# Protein content of untreated mouse E14 embryonic stem cells (1 to 235 of 5180)

Mouse E14 embryonic stem cells were grown on gelatin in serum with LIF and harvested as whole-cell lysates before any drug treatment. They are the starting point of a time course in which the cells are driven into a paused, diapause-like state by chemically inhibiting the growth regulator mTOR. Proteins were digested, fractionated and quantified by label-free mass spectrometry.

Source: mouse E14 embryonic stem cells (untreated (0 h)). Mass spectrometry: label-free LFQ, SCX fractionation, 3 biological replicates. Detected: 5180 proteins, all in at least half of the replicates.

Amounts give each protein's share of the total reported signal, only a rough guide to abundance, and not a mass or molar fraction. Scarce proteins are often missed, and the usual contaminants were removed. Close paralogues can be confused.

| gene | protein | amount (ppm) |
| --- | --- | --- |
| Hspa8 | Heat shock cognate 71 kDa protein | 21000 |
| Hsp90ab1 | Heat shock protein HSP 90-beta | 17000 |
| H2bc4/H2bc9 | Histone H2B type 1-C/E/G | 16000 |
| H4c1 | Histone H4 | 16000 |
| Eef1a1 | Elongation factor 1-alpha 1 | 15000 |
| Hspd1 | 60 kDa heat shock protein, mitochondrial | 14000 |
| Eno1 | Alpha-enolase | 13000 |
| Actg1 | Actin, cytoplasmic 2 | 12000 |
| Eef2 | Elongation factor 2 | 12000 |
| Ncl | Nucleolin | 11000 |
| Gapdh | Glyceraldehyde-3-phosphate dehydrogenase | 10000 |
| Ppia | Peptidyl-prolyl cis-trans isomerase A | 9400 |
| Pkm | Pyruvate kinase PKM | 9400 |
| Hist1h2ap/Hist1h2ao/Hist1h2an/… | Histone H2A type 1-P | 8800 |
| Tuba1b | Tubulin alpha-1B chain | 8600 |
| Tubb4b | Tubulin beta-4B chain | 8200 |
| Trim28 | Transcription intermediary factor 1-beta | 7300 |
| Hsp90aa1 | Heat shock protein HSP 90-alpha | 5600 |
| Rps2 | Small ribosomal subunit protein uS5 | 5300 |
| Ldha | L-lactate dehydrogenase A chain | 5300 |
| Cfl1 | Cofilin-1 | 5200 |
| Tubb5 | Tubulin beta-5 chain | 5100 |
| Rpl7 | Large ribosomal subunit protein uL30 | 5000 |
| Prdx1 | Peroxiredoxin-1 | 5000 |
| Mdh2 | Malate dehydrogenase, mitochondrial | 4900 |
| Cse1l | Exportin-2 | 4900 |
| Rplp1 | Large ribosomal subunit protein P1 | 4700 |
| Atp5f1b | ATP synthase F(1) complex catalytic subunit beta, mitochondrial | 4600 |
| Pgk1 | Phosphoglycerate kinase 1 | 4600 |
| Rps7 | Small ribosomal subunit protein eS7 | 4400 |
| Rplp2 | Large ribosomal subunit protein P2 | 4400 |
| Rplp0 | Large ribosomal subunit protein uL10 | 4300 |
| Kpnb1 | Importin subunit beta-1 | 4200 |
| Rps3 | Small ribosomal subunit protein uS3 | 4100 |
| Eif4a1 | Eukaryotic initiation factor 4A-I | 4000 |
| Hspa4 | Heat shock 70 kDa protein 4 | 3900 |
| Pabpc1 | Polyadenylate-binding protein 1 | 3900 |
| Rpl7a | Large ribosomal subunit protein eL8 | 3800 |
| Cct5 | T-complex protein 1 subunit epsilon | 3800 |
| Rpl4 | Large ribosomal subunit protein uL4 | 3700 |
| Ywhae | 14-3-3 protein epsilon | 3600 |
| Rps27a/Uba52/Ubb/… | Ubiquitin-ribosomal protein eS31 fusion protein | 3400 |
| H3c2 | Histone H3.2 | 3400 |
| Nap1l1 | Nucleosome assembly protein 1-like 1 | 3400 |
| Vcp | Transitional endoplasmic reticulum ATPase | 3300 |
| Eef1b | Elongation factor 1-beta | 3300 |
| Npm1 | Nucleophosmin | 3300 |
| Aldoa | Fructose-bisphosphate aldolase A | 3300 |
| Rps4x | Small ribosomal subunit protein eS4 | 3100 |
| Cct2 | T-complex protein 1 subunit beta | 3000 |
| Pgam1 | Phosphoglycerate mutase 1 | 3000 |
| H1-2 | Histone H1.2 | 3000 |
| Hnrnpk | Heterogeneous nuclear ribonucleoprotein K | 3000 |
| Pfn1 | Profilin-1 | 2900 |
| Rack1 | Small ribosomal subunit protein RACK1 | 2900 |
| Pcbp1 | Poly(rC)-binding protein 1 | 2900 |
| Cct6a | T-complex protein 1 subunit zeta | 2900 |
| Gm20390 | Nucleoside diphosphate kinase | 2800 |
| Rpl6 | Large ribosomal subunit protein eL6 | 2800 |
| Hnrnpu | Heterogeneous nuclear ribonucleoprotein U | 2700 |
| Rps25 | Small ribosomal subunit protein eS25 | 2700 |
| Mif | Macrophage migration inhibitory factor | 2700 |
| Mybbp1a | Myb-binding protein 1A | 2700 |
| Cct3 | T-complex protein 1 subunit gamma | 2700 |
| Paics | Bifunctional phosphoribosylaminoimidazole carboxylase/phosphoribosylaminoimidazole succinocarboxamide synthetase | 2600 |
| Ywhaz | 14-3-3 protein zeta/delta | 2600 |
| Rps8 | Small ribosomal subunit protein eS8 | 2600 |
| Eef1g | Elongation factor 1-gamma | 2600 |
| Cct8 | T-complex protein 1 subunit theta | 2600 |
| Hspa9 | Stress-70 protein, mitochondrial | 2600 |
| Rpsa | Small ribosomal subunit protein uS2 | 2500 |
| Nasp | Nuclear autoantigenic sperm protein | 2500 |
| Rps3a | Small ribosomal subunit protein eS1 | 2500 |
| Rpl24 | Large ribosomal subunit protein eL24 | 2400 |
| Hspe1 | 10 kDa heat shock protein, mitochondrial | 2400 |
| Ddx5 | Probable ATP-dependent RNA helicase DDX5 | 2400 |
| Pcbp2 | Poly(rC)-binding protein 2 | 2400 |
| Cct7 | T-complex protein 1 subunit eta | 2400 |
| Tcp1 | T-complex protein 1 subunit alpha | 2400 |
| Actn4 | Alpha-actinin-4 | 2300 |
| Rps19 | Small ribosomal subunit protein eS19 | 2300 |
| Stip1 | Stress-induced-phosphoprotein 1 | 2300 |
| Cct4 | T-complex protein 1 subunit delta | 2300 |
| Slc25a5 | ADP/ATP translocase 2 | 2300 |
| Eef1d | Elongation factor 1-delta | 2300 |
| Rps16 | Small ribosomal subunit protein uS9 | 2300 |
| Gart | Trifunctional purine biosynthetic protein adenosine-3 | 2300 |
| Rps6 | Small ribosomal subunit protein eS6 | 2300 |
| Rps12 | Small ribosomal subunit protein eS12 | 2300 |
| Hnrnpm | Heterogeneous nuclear ribonucleoprotein M | 2300 |
| Rpl11 | Large ribosomal subunit protein uL5 | 2200 |
| Atp5f1a | ATP synthase F(1) complex subunit alpha, mitochondrial | 2200 |
| Ran | GTP-binding nuclear protein Ran | 2100 |
| Gdi2 | Rab GDP dissociation inhibitor beta | 2100 |
| Hsp90b1 | Endoplasmin | 2100 |
| Rpl14 | Large ribosomal subunit protein eL14 | 2100 |
| Naca | Nascent polypeptide-associated complex subunit alpha, muscle-specific form | 2000 |
| Rpl12 | Large ribosomal subunit protein uL11 | 2000 |
| Ppa1 | Inorganic pyrophosphatase | 2000 |
| Rpl18 | Large ribosomal subunit protein eL18 | 2000 |
| Rps18 | Small ribosomal subunit protein uS13 | 2000 |
| Ddx21 | Nucleolar RNA helicase 2 | 2000 |
| Rpl9 | Large ribosomal subunit protein uL6 | 2000 |
| Rpl3 | Large ribosomal subunit protein uL3 | 2000 |
| Hspa5 | Endoplasmic reticulum chaperone BiP | 2000 |
| Ywhaq | 14-3-3 protein theta | 2000 |
| Pa2g4 | Proliferation-associated protein 2G4 | 1900 |
| Kpna2 | Importin subunit alpha-1 | 1900 |
| Top2a | DNA topoisomerase 2-alpha | 1900 |
| Pdia3 | Protein disulfide-isomerase A3 | 1900 |
| Rpl31 | Large ribosomal subunit protein eL31 | 1900 |
| Rpl5 | Large ribosomal subunit protein uL18 | 1900 |
| Ipo5 | Importin-5 | 1900 |
| Mthfd1 | C-1-tetrahydrofolate synthase, cytoplasmic | 1800 |
| Rps9 | Small ribosomal subunit protein uS4 | 1800 |
| Tkt | Transketolase | 1800 |
| Uba1 | Ubiquitin-like modifier-activating enzyme 1 | 1800 |
| Igf2bp1 | Insulin-like growth factor 2 mRNA-binding protein 1 | 1800 |
| Ptbp1 | Polypyrimidine tract-binding protein 1 | 1800 |
| Msh6 | DNA mismatch repair protein Msh6 | 1700 |
| Eif5a | Eukaryotic translation initiation factor 5A-1 | 1700 |
| Caprin1 | Caprin-1 | 1700 |
| Atic | Bifunctional purine biosynthesis protein ATIC | 1700 |
| Actb | Actin, cytoplasmic 1 | 1700 |
| Gpi | Glucose-6-phosphate isomerase | 1700 |
| Rpl22 | Large ribosomal subunit protein eL22 | 1700 |
| Rpl23a | Large ribosomal subunit protein uL23 | 1600 |
| Ppid | Peptidyl-prolyl cis-trans isomerase D | 1600 |
| Rpl27a | Large ribosomal subunit protein uL15 | 1600 |
| Prdx2 | Peroxiredoxin-2 | 1600 |
| Lmnb1 | Lamin-B1 | 1600 |
| Flna | Filamin-A | 1600 |
| Hnrnpd | Heterogeneous nuclear ribonucleoprotein D0 | 1600 |
| Eprs1 | Bifunctional glutamate/proline--tRNA ligase | 1600 |
| Hnrnpab | Heterogeneous nuclear ribonucleoprotein A/B | 1600 |
| Adh5 | Alcohol dehydrogenase class-3 | 1500 |
| L1td1 | LINE-1 type transposase domain-containing protein 1 | 1500 |
| Fasn | Fatty acid synthase | 1500 |
| Dhx9 | ATP-dependent RNA helicase A | 1500 |
| U2af2 | Splicing factor U2AF 65 kDa subunit | 1500 |
| Ywhag | 14-3-3 protein gamma | 1400 |
| Ptges3 | Prostaglandin E synthase 3 | 1400 |
| Flnb | Filamin-B | 1400 |
| Rps13 | Small ribosomal subunit protein uS15 | 1400 |
| Vdac1 | Non-selective voltage-gated ion channel VDAC1 | 1400 |
| Calm3/Calm2/Calm1/… | Calmodulin-3 | 1400 |
| Rars1 | Arginine--tRNA ligase, cytoplasmic | 1400 |
| Glo1 | Lactoylglutathione lyase | 1400 |
| Dstn | Destrin | 1400 |
| H1-5 | Histone H1.5 | 1400 |
| Actc1/Actg2/Acta1/… | Actin, alpha cardiac muscle 1 | 1400 |
| Tmsb10 | Thymosin beta-10 | 1400 |
| Pcna | Proliferating cell nuclear antigen | 1300 |
| Syncrip | Heterogeneous nuclear ribonucleoprotein Q | 1300 |
| Rps17 | Small ribosomal subunit protein eS17 | 1300 |
| Rps24 | Small ribosomal subunit protein eS24 | 1300 |
| Mcm3 | DNA replication licensing factor MCM3 | 1300 |
| Hspb1 | Heat shock protein beta-1 | 1300 |
| Ola1 | Obg-like ATPase 1 | 1300 |
| Cand1 | Cullin-associated NEDD8-dissociated protein 1 | 1300 |
| Hnrnpc | Heterogeneous nuclear ribonucleoproteins C1/C2 | 1300 |
| Lap3 | Cytosol aminopeptidase | 1300 |
| Prdx4 | Peroxiredoxin-4 | 1300 |
| Ahnak | AHNAK nucleoprotein | 1300 |
| Lars1 | Leucine--tRNA ligase, cytoplasmic | 1200 |
| Rps21 | Small ribosomal subunit protein eS21 | 1200 |
| Hnrnpl | Heterogeneous nuclear ribonucleoprotein L | 1200 |
| Btf3 | Transcription factor BTF3 | 1200 |
| Rpl23 | Large ribosomal subunit protein uL14 | 1200 |
| Rps10 | Small ribosomal subunit protein eS10 | 1200 |
| Fkbp4 | Peptidyl-prolyl cis-trans isomerase FKBP4 | 1200 |
| G3bp1 | Ras GTPase-activating protein-binding protein 1 | 1200 |
| Rpl13a | Large ribosomal subunit protein uL13 | 1200 |
| Hnrnpf | Heterogeneous nuclear ribonucleoprotein F | 1100 |
| Rps23 | Small ribosomal subunit protein uS12 | 1100 |
| Sfpq | Splicing factor, proline- and glutamine-rich | 1100 |
| Cacybp | Calcyclin-binding protein | 1100 |
| Akap12 | A-kinase anchor protein 12 | 1100 |
| Rpl30 | Large ribosomal subunit protein eL30 | 1100 |
| Akr1b1 | Aldo-keto reductase family 1 member B1 | 1100 |
| Matr3 | Matrin-3 | 1100 |
| Rps14 | Small ribosomal subunit protein uS11 | 1100 |
| Hnrnpa2b1 | Heterogeneous nuclear ribonucleoproteins A2/B1 | 1100 |
| Ruvbl1 | RuvB-like 1 | 1100 |
| Psmc3 | 26S proteasome regulatory subunit 6A | 1100 |
| Sod1 | Superoxide dismutase [Cu-Zn] | 1100 |
| Impdh2 | Inosine-5'-monophosphate dehydrogenase 2 | 1100 |
| Asns | Asparagine synthetase [glutamine-hydrolyzing] | 1100 |
| Glrx3 | Glutaredoxin-3 | 1100 |
| Prdx6 | Peroxiredoxin-6 | 1100 |
| Parp1 | Poly [ADP-ribose] polymerase 1 | 1100 |
| Txn | Thioredoxin | 1100 |
| Tpi1 | Triosephosphate isomerase | 1100 |
| Pdcd11 | Protein RRP5 homolog | 1100 |
| Mcm5 | DNA replication licensing factor MCM5 | 1000 |
| Hsph1 | Heat shock protein 105 kDa | 1000 |
| Rpl13 | Large ribosomal subunit protein eL13 | 1000 |
| P4hb | Protein disulfide-isomerase | 1000 |
| Nop58 | Nucleolar protein 58 | 1000 |
| Rps5 | Small ribosomal subunit protein uS7 | 1000 |
| Hnrnpa0 | Heterogeneous nuclear ribonucleoprotein A0 | 1000 |
| Ppp2r1a | Serine/threonine-protein phosphatase 2A 65 kDa regulatory subunit A alpha isoform | 990 |
| Rsl1d1 | Ribosomal L1 domain-containing protein 1 | 990 |
| Ahcy | Adenosylhomocysteinase | 990 |
| Dync1h1 | Cytoplasmic dynein 1 heavy chain 1 | 990 |
| Msh2 | DNA mismatch repair protein Msh2 | 980 |
| Ckb | Creatine kinase B-type | 980 |
| Lrpprc | Leucine-rich PPR motif-containing protein, mitochondrial | 960 |
| Park7 | Parkinson disease protein 7 homolog | 960 |
| Rbbp7 | Histone-binding protein RBBP7 | 960 |
| Aldh2 | Aldehyde dehydrogenase, mitochondrial | 950 |
| Ddx39b | Spliceosome RNA helicase Ddx39b | 950 |
| Rpl10a | Large ribosomal subunit protein uL1 | 950 |
| Tln1 | Talin-1 | 950 |
| Taldo1 | Transaldolase | 940 |
| Prpf8 | Pre-mRNA-processing-splicing factor 8 | 940 |
| Puf60 | Poly(U)-binding-splicing factor PUF60 | 930 |
| Ctnna1 | Catenin alpha-1 | 920 |
| Psat1 | Phosphoserine aminotransferase | 920 |
| Acly | ATP-citrate synthase | 910 |
| Ssb | Lupus La protein homolog | 910 |
| Rps11 | Small ribosomal subunit protein uS17 | 900 |
| Uba2 | SUMO-activating enzyme subunit 2 | 890 |
| H1-1 | Histone H1.1 | 880 |
| Vdac2 | Non-selective voltage-gated ion channel VDAC2 | 880 |
| Npm3 | Nucleoplasmin-3 | 870 |
| Xpo1 | Exportin-1 | 870 |
| Rpl10 | Large ribosomal subunit protein uL16 | 870 |
| Eif2s3x | Eukaryotic translation initiation factor 2 subunit 3, X-linked | 860 |
| Aars1 | Alanine--tRNA ligase, cytoplasmic | 860 |
| Phb1 | Prohibitin 1 | 860 |
| Cad | Multifunctional protein CAD | 850 |
| Rpl32 | Large ribosomal subunit protein eL32 | 850 |
| Ddx1 | ATP-dependent RNA helicase DDX1 | 850 |
| Fus | RNA-binding protein FUS | 840 |

Chaperones (Hspa8, Hsp90ab1, Hspd1), core histones, translation elongation factors and glycolytic enzymes such as Eno1, Gapdh, Pkm, Ldha, Pgk1 and Aldoa lead the list, as expected for fast-growing, glycolytic stem cells. Trim28 (KAP1), a chromatin repressor that is important in pluripotent cells, also ranks among the most abundant proteins.